# BMP 38:6

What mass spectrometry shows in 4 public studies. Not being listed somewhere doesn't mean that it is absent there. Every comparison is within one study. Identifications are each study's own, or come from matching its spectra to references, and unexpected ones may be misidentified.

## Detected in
* BT-549 cells (Homo sapiens): 1 study
* U2OS cells (Homo sapiens): 1 study
* lung airways (Mus musculus): 1 study
* heart (Mus musculus): 1 study

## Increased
* heart of 75-day-old mice | CHCHD10 S55L mutant vs wild type, both on control diet | 1.7× (n=8)